== Proteome of isolated flagella from Leishmania metacyclic promastigotes (L. amazonensis, L. mexicana and L. infantum combined) (1 to 189 of 9112) ==

Flagella were detached and isolated from metacyclic promastigotes, the infective insect-stage form, grown in stationary axenic culture of three Leishmania species. L. mexicana and L. amazonensis typically cause cutaneous or mucocutaneous disease, while L. infantum causes visceral leishmaniasis. The flagellum is thought to mediate the parasite's first contact with host phagocytes. Here the three species are treated as one pooled material.

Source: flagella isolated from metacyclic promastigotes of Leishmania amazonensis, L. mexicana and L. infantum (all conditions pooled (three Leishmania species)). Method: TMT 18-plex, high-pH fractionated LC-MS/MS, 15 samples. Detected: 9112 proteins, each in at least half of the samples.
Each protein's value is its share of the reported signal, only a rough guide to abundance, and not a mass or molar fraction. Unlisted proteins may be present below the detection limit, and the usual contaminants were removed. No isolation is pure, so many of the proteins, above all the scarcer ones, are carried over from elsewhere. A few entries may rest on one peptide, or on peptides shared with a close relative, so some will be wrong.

* LMXM_08_1230 – Tubulin beta chain [E9AMJ8] | 1.6%
* LINF_130022000 – Dynein_heavy_chain_-_putative [A0A6L0WY88] | 1.3%
* LINF_250015700 – Dynein_heavy_chain_-_putative [A0A6L0XQV4] | 1.2%
* Q66V59 – Paraflagellar rod protein 1 | 1.2%
* LPMP_130280 – Tubulin alpha chain [A0A088RKI3] | 1.1%
* LINJ_16_1510 – Paraflagellar rod protein 2C [A0A381MH18] | 0.82%
* LINF_340046500 – Dynein_heavy_chain_-_putative [A0A6L0XPS9] | 0.6%
* LINF_280011200 – Dynein_heavy_chain_-_putative [A0A6L0XSN5] | 0.51%
* LINJ_23_1570 – Putative dynein heavy chain [A4I0I9] | 0.49%
* CGC20_36230 – Hsp70 family protein [A0A504Y2A7] | 0.46%
* LMXM_27_0510 – Putative calpain-like cysteine peptidase [E9AYV2] | 0.44%
* LINJ_28_3110 – Putative dynein heavy chain [A4I423] | 0.44%
* LtaPh_3601701 – Elongation factor 2 [A0A640KZX5] | 0.43%
* CGC20_38035 – Elongation factor 1-alpha [A0A504Y141] | 0.4%
* PSA-34S – Soluble promastigote surface antigen PSA-34S [D1GJ46] | 0.4%
* LDBPK_361010 – Dynein heavy chain, putative [E9BTG1] | 0.37%
* LINJ_26_1000 – Putative dynein heavy chain [A4I231] | 0.37%
* LdCL_270033000 – Dynein heavy chain, putative [A0A3S7X136] | 0.37%
* LINF_180020600 – Plasma membrane ATPase [A0A6L0XCZ5] | 0.35%
* LINF_330009000 – Heat_shock_protein_83-17 [A0A6L0XP88] | 0.35%
* LINJ_27_0510 – Putative calpain-like cysteine peptidase [A4I2N6] | 0.35%
* PFR-2C – Paraflagellar rod protein 2C [Q25310] | 0.32%
* LMXM_08_29_1760 – Putative paraflagellar rod protein 1D [E9ALP7] | 0.31%
* LINF_140016800 – Dynein_heavy_chain_-_putative [A0A6L0X048] | 0.26%
* LMXM_28_1200 – Putative glucose-regulated protein 78 [E9AZT9] | 0.25%
* LINJ_30_1810 – Abnormal spindle-like microcephaly-associated protein ASH domain-containing protein [A4I5K8] | 0.24%
* LINF_260029300 – Fibronectin_type_III_domain_containing_protein_-_putative [A0A6L0XG85] | 0.24%
* LMXM_18_1370 – Putative heat shock protein [E9ARS1] | 0.23%
* CGC20_32955 – EF-hand domain-containing family member C2 [A0A504XM58] | 0.22%
* LMXM_36_4230 – Paraflagellar rod component [E9ATK7] | 0.21%
* PSA-38S – Soluble promastigote surface antigen PSA-38S [D1GJ50] | 0.21%
* CGC20_38330 – phosphopyruvate hydratase [A0A3S7WT45] | 0.21%
* CALA2 – Calmodulin-like protein [V5RIA5] | 0.21%
* LMXM_13_1650 – Putative dynein heavy chain [E9API9] | 0.21%
* LMXM_25_0980 – Putative dynein heavy chain [E9AXH6] | 0.21%
* A4ZZ66 – thioredoxin-dependent peroxiredoxin | 0.21%
* LMXM_15_1481 – Phosphodiesterase [E9AQE5] | 0.21%
* pdi-52 – Protein disulfide-isomerase [A7YBW7] | 0.2%
* CGC20_27950 – Adenosylhomocysteinase [A0A3S7XBG7] | 0.2%
* LMXM_09_1320 – Putative paraflagellar rod component [E9AMY4] | 0.2%
* LMXM_25_1170 – ATP synthase subunit beta [E9AXJ6] | 0.2%
* CGC20_27235 – Eukaryotic translation initiation factor 2 alpha subunit family protein [A0A504XWF1] | 0.19%
* LINJ_36_6290 – Cilia- and flagella-associated protein 206 [E9AHY6] | 0.19%
* CGC20_31420 – DUF1935 domain-containing protein [A0A504XKD3] | 0.19%
* LmjF.01.0770 – Probable eukaryotic initiation factor 4A [O62591] | 0.18%
* LMXM_29_1810 – Abnormal spindle-like microcephaly-associated protein ASH domain-containing protein [E9B0V3] | 0.18%
* LMXM_28_1110 – Cilia- and flagella-associated protein 52 [E9AZS9] | 0.18%
* LINF_200016800 – Cysteine_peptidase_-_Clan_CA_-_family_C2_-_putative [A0A6L0XEC5] | 0.17%
* LINF_320007400 – Dynein light chain [A0A6L0XX90] | 0.16%
* LINF_050005300 – Paraflagellar_rod_component_par4_-_putative [A0A6L0WHL1] | 0.16%
* CGC20_33895 – WD domain, G-beta repeat family protein [A0A504XFL7] | 0.16%
* LINJ_21_1220 – IFT80/172/WDR35 TPR domain-containing protein [E9AGW6] | 0.16%
* C6KJE2 – Actin | 0.16%
* LMXM_30_0010 – 5-methyltetrahydropteroyltriglutamate--homocysteine S-methyltransferase [E9B1E9] | 0.15%
* LINF_050010000 – ATP synthase subunit alpha, mitochondrial [A0A6L0WSA8] | 0.15%
* LINF_140018600 – Hypothetical_protein_-_conserved [A0A6L0WR88] | 0.15%
* LMXM_32_0590 – BRE1 E3 ubiquitin ligase [E9B3P0] | 0.15%
* LaMDR1 – LAMDR1 [Q9XXU8] | 0.15%
* LMXM_36_5620 – isoleucine--tRNA ligase [E9ATZ6] | 0.15%
* LMXM_32_0312 – Heat shock protein 83-1 [E9B3L2] | 0.14%
* CGC21_19765 – Probable eukaryotic initiation factor 4A [A0A504X5X1] | 0.14%
* LINF_260024800 – Microtubule-associated_protein_-_putative [A0A6L0XIJ1] | 0.14%
* LINF_130009200 – Flagellar_radial_spoke_protein_-_putative [A0A6L0WMC2] | 0.14%
* LINJ_36_5570 – Uncharacterized protein [A4IC76] | 0.14%
* LINF_260017400 – Heat_shock_70-related_protein_1_-_mitochondrial_precursor_-_putative [A0A6L0XHB0] | 0.14%
* LINF_320008600 – Hypothetical_protein_-_conserved [A0A6L0XXN0] | 0.14%
* LMXM_24_1560 – EF-hand domain-containing protein [E9AX01] | 0.14%
* LMXM_30_0230 – Coiled-coil domain-containing protein 39 [E9B1H3] | 0.14%
* CGC21_24990 – Transaldolase [E9BCS9] | 0.14%
* LINJ_10_1240 – Cilia- and flagella-associated protein 45 [A4HUM7] | 0.14%
* CGC21_36595 – Leucine Rich repeat family protein [A0A504X0I4] | 0.14%
* LINF_240007500 – Dynein_intermediate_chain_1_-_axonemal [A0A6L0XEK2] | 0.13%
* LMXM_10_1190 – Flagellar protofilament ribbon protein-like protein [E9ANC9] | 0.13%
* LINF_140014400 – Calpain-like_cysteine_peptidase_-_putative [A0A6L0WUS2] | 0.13%
* LMXM_33_3880 – Putative dynein heavy chain [E9B5I1] | 0.13%
* LINF_140020800 – Hypothetical_protein_-_conserved [A0A6L0WY15] | 0.13%
* LINF_350005400 – Pyruvate kinase [A0A6L0Y0Y0] | 0.13%
* LMXM_23_0710 – Acetyl-coenzyme A synthetase [E9AW86] | 0.13%
* LINF_220022500 – Hypothetical_protein_-_conserved [A0A6L0XPF9] | 0.13%
* LINJ_36_5140 – Uncharacterized protein [A4IDR9] | 0.12%
* LMXM_36_6030 – Cilia- and flagella-associated protein 206 [E9AU38] | 0.12%
* LINF_360075100 – Rib72_protein-like_protein [A0A6L0XY43] | 0.12%
* LMXM_26_1960 – Flagellar attachment zone protein 1 conserved domain-containing protein [E9AYH6] | 0.12%
* CGC20_34825 – Outer_dynein_arm_docking_complex_putative/GeneDB: LmjF.32.2900 [A0A504XMF2] | 0.12%
* LMXM_08_29_0120 – Proteasome regulatory non-ATPase subunit,putative [E9AM67] | 0.12%
* CGC20_15565 – Kinetoplastid membrane protein 11 family protein [A0A504XL41] | 0.12%
* LINJ_16_1650 – Uncharacterized protein [A4HX53] | 0.12%
* LMXM_36_0950 – Putative dynein heavy chain [E9ASL5] | 0.12%
* LMJF_36_3530 – Putative polyubiquitin [Q4Q165] | 0.12%
* LINF_270019800 – arginine--tRNA ligase [A0A6L0XJ35] | 0.12%
* LMXM_28_2770 – Putative heat-shock protein hsp70 [E9B099] | 0.12%
* gnd – 6-phosphogluconate dehydrogenase, decarboxylating [Q6TUM2] | 0.12%
* LMXM_26_2380 – Fibronectin type-III domain-containing protein [E9AYL9] | 0.12%
* LMXM_26_1020 – Putative dynein heavy chain [E9AY81] | 0.11%
* CGC21_23635 – Leishmanolysin [A0A504XKG6] | 0.11%
* LINJ_08_1030 – EF-hand domain-containing family member C2 [A4HTP5] | 0.11%
* LdCL_050016100 – Phosphatidylinositol 4-phosphate 5-kinase, putative [A0A3S5H5L8] | 0.11%
* CGC20_34320 – DnaJ C terminal domain family protein [A0A3Q8IL50] | 0.11%
* LINF_360019800 – Transitional_endoplasmic_reticulum_ATPase_-_putative [A0A6L0XTS2] | 0.11%
* LMXM_28_2880 – Putative dynein heavy chain [E9B0B0] | 0.11%
* CGC20_22480 – methionine--tRNA ligase [A0A504Y1G6] | 0.11%
* LDHU3_32.0460 – Hypothetical_protein_conserved [A0A6J8FLD6] | 0.11%
* CGC20_1605 – Paraflagellar rod family protein [A0A504WYD7] | 0.11%
* LMXM_28_0610 – Putative dynein heavy chain [E9AZM2] | 0.11%
* LINF_300033900 – Hypothetical_protein_-_conserved [A0A6L0XJY0] | 0.11%
* ANC – ADP/ATP translocase [Q86PS1] | 0.11%
* LMXM_36_2030 – Chaperonin HSP60, mitochondrial [E9ASX8] | 0.11%
* CGC20_30120 – DUF7623 domain-containing protein [A0A504Y1B8] | 0.11%
* CGC21_35995 – Chaperone protein DnaK [A0A504XDB6] | 0.11%
* LMXM_32_2540 – Putative carboxypeptidase [E9B493] | 0.11%
* LMXM_29_3500 – S-adenosylmethionine synthase [E9B1C6] | 0.1%
* LMXM_27_0870 – EF-hand domain-containing family member C2 [E9AYY9] | 0.1%
* CGC20_31380 – Armadillo/beta-catenin-like repeat family protein [A0A3Q8IEY0] | 0.1%
* LINF_270028900 – WD_domain_-_G-beta_repeat_-_putative [A0A6L0XH29] | 0.1%
* LINF_320039000 – Flagellar_Member_7 [A0A6L0XMA0] | 0.1%
* LMXM_12_0530 – Glucose-6-phosphate isomerase [E9ANY1] | 0.1%
* gp63 – Leishmanolysin [Q27673] | 0.1%
* LMXM_11_0100 – serine--tRNA ligase [E9ANF6] | 0.1%
* LMXM_26_1570 – Putative thimet oligopeptidase (Metallo-peptidase, clan ma(E), family m3) [E9AYD6] | 0.1%
* LINJ_36_4440 – Uncharacterized protein [A4IE50] | 0.1%
* LMXM_30_2970 – Putative acetyl-CoA carboxylase [E9B297] | 0.1%
* CGC21_30595 – Dynein heavy chain and region D6 of dynein motor family protein [A0A504XQU2] | 0.1%
* LINJ_36_3780 – Uncharacterized protein [A4ID37] | 0.1%
* LINJ_09_0810 – Uncharacterized protein [A4HTZ7] | 0.1%
* LMXM_23_1020 – Uncharacterized protein [E9AWB4] | 0.1%
* LINJ_27_2350 – Putative heat shock protein DNAJ [A4I341] | 0.1%
* LMXM_05_0960 – Dipeptidyl peptidase 3 [E9AKK2] | 0.099%
* CGC21_16610 – STOP axonemal protein, putative [A0A3S7WYJ9] | 0.098%
* CGC21_8875 – Cilia- and flagella-associated protein 251 [A0A504X6V4] | 0.098%
* CGC20_34850 – Nucleoside diphosphate kinase [A0A3S7X5X3] | 0.098%
* LMXM_26_1950 – Putative mitotubule-associated protein Gb4 [E9AYH5] | 0.097%
* LMXM_07_0310 – Paraflagellar rod protein [E9AL41] | 0.097%
* LmxM_30_0440_1 – Calpain catalytic domain-containing protein [E8NHG6] | 0.097%
* LMXM_28_1730 – Proteasome regulatory non-ATP-ase subunit 2,putative [E9AZZ2] | 0.096%
* CGC20_32465 – phosphoenolpyruvate carboxykinase (ATP) [A0A504XFJ1] | 0.095%
* LDHU3_29.0920 – ATP-binding_cassette_protein_subfamily_A_member_1 0_putative/GeneDB:LmjF.29.0620 [A0A6J8FFL3] | 0.095%
* LINJ_21_0310 – Phosphotransferase [A4HZB2] | 0.095%
* LMXM_23_1310 – Putative dynein heavy chain [E9AWF1] | 0.094%
* LINF_360035800 – Flagellar_Member_1 [A0A6L0Y218] | 0.094%
* LMXM_02_0310 – Soluble NSF attachment protein, SNAP family protein [E9AJJ4] | 0.093%
* LINJ_13_1250 – Uncharacterized protein [A4HVR3] | 0.093%
* LMXM_17_1110 – Putative kinesin [E9AR83] | 0.092%
* LDBPK_251520 – EF-hand domain-containing family member C2 [E9BHQ6] | 0.091%
* LMXM_11_0350 – Putative 14-3-3 protein [E9ANI1] | 0.09%
* CGC20_32445 – Paraflagellar rod family protein [A0A504XEG6] | 0.09%
* CGC20_16100 – Alanine--tRNA ligase [A0A3Q8ICG8] | 0.09%
* LINF_250014900 – Peptidyl-prolyl cis-trans isomerase [A0A6L0XRE9] | 0.09%
* LMXM_36_1910 – Putative T-lymphocyte triggering factor [E9ASW4] | 0.09%
* ef-1alpha – Elongation factor 1-alpha [A0A0K0TMW0] | 0.089%
* LMXM_05_1080 – Phosphatidylinositol 4-phosphate 5-kinase [E9AKL5] | 0.088%
* CGC20_28360 – Thioredoxin family protein [A0A504X7N8] | 0.087%
* LINJ_36_3270 – Uncharacterized protein [A4IDA0] | 0.087%
* LINJ_34_3990 – Cytoplasmic dynein 2 heavy chain 1 [A4IAI7] | 0.086%
* CGC20_3520 – H(+)-exporting diphosphatase [A0A504X036] | 0.086%
* pyr1 – Carbamoyl-phosphate Synthetase [Q9NL80] | 0.086%
* LMXM_17_0191 – adenylate cyclase [E9AQY1] | 0.086%
* LtaPh_2205500 – Proteasome regulatory ATPase subunit 1, putative [A0A640KHI8] | 0.085%
* LINJ_35_3150 – Probable eukaryotic initiation factor 4A [A4IBK1] | 0.085%
* LMXM_29_3360 – Putative calmodulin-related protein [E9B1B1] | 0.085%
* LMJF_31_2790 – ADP-ribosylation factor [Q4Q5Y0] | 0.085%
* LINF_300029300 – Hypothetical_protein_-_conserved [A0A6L0XK10] | 0.085%
* LMXM_36_5870 – Paraflagellar rod component [E9AU22] | 0.085%
* CGC20_28480 – Uncharacterized protein [A0A504X206] | 0.085%
* LMXM_14_1220 – Uncharacterized protein [E9APW9] | 0.084%
* LINJ_31_0100 – Uncharacterized protein [A4I6A2] | 0.084%
* CGC20_15095 – Cys/Met metabolism PLP-dependent enzyme family protein [A0A3S7X9N0] | 0.084%
* CGC20_6255 – Meiosis-specific nuclear structural protein 1 [A0A504XEE3] | 0.084%
* CGC20_27135 – Wd_repeat-containing_protein_19/GeneDB:LmjF.25.02 00 [A0A504XNS4] | 0.083%
* LINF_170015800 – META_domain_containing_protein [A0A6L0X2S0] | 0.083%
* LINJ_13_1580 – AAA+ ATPase domain-containing protein [A4HVT1] | 0.083%
* LMXM_23_0200 – Putative endoribonuclease L-PSP (Pb5) [E9AW21] | 0.083%
* LMXM_24_2060 – Transketolase [E9AX52] | 0.082%
* LMXM_36_2790 – Flagellar Member 1 [E9AT56] | 0.082%
* LINJ_26_0620 – Uncharacterized protein [A4I1Z7] | 0.082%
* LINJ_11_0810 – Uncharacterized protein [A4HUZ0] | 0.082%
* LMXM_29_1240 – Putative calcium-binding protein [E9B0Q3] | 0.081%
* LMXM_18_0620 – Putative 60S ribosomal protein L10a [E9ARK0] | 0.081%
* LMXM_08_29_0940 – 5-histidylcysteine sulfoxide synthase [E9ALX8] | 0.081%
* CGC21_16020 – Malic enzyme [A0A504XX41] | 0.081%
* LMXM_19_1160 – Uncharacterized protein [E9AS67] | 0.08%
* LINF_210006500 – Cysteine_peptidase_-_Clan_CA_-_family_C2_-_putative [A0A6L0XCV2] | 0.08%
* LMXM_36_1520 – non-specific serine/threonine protein kinase [E9ASS2] | 0.08%
* LMXM_11_1000 – Pyruvate, phosphate dikinase [E9ANP4] | 0.079%
* LINJ_32_4020 – Myosin XXI [A4I8K5] | 0.079%
* LMXM_36_2360 – Putative tyrosine aminotransferase [E9AT13] | 0.079%
* CGC20_30055 – Ribonucleoprotein p18, mitochondrial, putative [A0A3S7WTC4] | 0.079%
* LINF_150012700 – Hypothetical_protein_-_conserved [A0A6L0WTH6] | 0.079%
* TXN – Cytosolic tryparedoxin [A8I4U5] | 0.078%
* CGC21_24430 – Uncharacterized protein [A0A3S5H5P1] | 0.078%

The most abundant proteins are structural parts of the flagellum: alpha and beta tubulin, many axonemal dynein heavy chains, and paraflagellar rod proteins, the lattice that runs alongside the axoneme in trypanosomatids. Surface and virulence-associated families such as promastigote surface antigens and calpain-like cysteine peptidases also rank high. Abundant cytoplasmic proteins such as elongation factors, Hsp70 and Hsp83 point to some cell-body carryover, and because these gene families are shared across species, the species named in an identifier often does not indicate which parasite the protein came from.